**MCM6 (DNA replication licensing factor MCM6) in Arabidopsis thaliana [F4KAB8]**

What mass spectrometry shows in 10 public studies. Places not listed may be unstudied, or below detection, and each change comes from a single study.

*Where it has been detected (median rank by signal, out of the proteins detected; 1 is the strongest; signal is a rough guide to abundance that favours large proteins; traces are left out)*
• cell suspension culture  rank 1800 of 4800 (1 study)
• cultured cells  rank 1600 of 3500 (3 studies, 790 to 1800)
• mature pollen  rank 2100 of 3700 (1 study)
• seedling  rank 3400 of 5500 (2 studies, 3300 to 3600)
• whole plant  rank 4900 of 8500 (2 studies, 4500 to 5300)

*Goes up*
• imbibed (48 h) vs after-ripened seeds, monosomal fraction, in seeds of Arabidopsis thaliana accession Col-0: 7.6x (n=3)
• imbibed (48 h) vs after-ripened seeds, monosomal fraction, in seeds of Arabidopsis thaliana accession Cvi-0: 2.8x (n=3)

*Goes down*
• Cvi-0 vs Col-0, imbibed seeds, monosomal fraction, in seeds of Arabidopsis thaliana accession Cvi-0 vs seeds of Arabidopsis thaliana accession Col-0: 2.4x (n=3)
• nitrogen starvation vs control with nitrogen, in atg5 knockout, in Arabidopsis thaliana plants: 28x (n=4)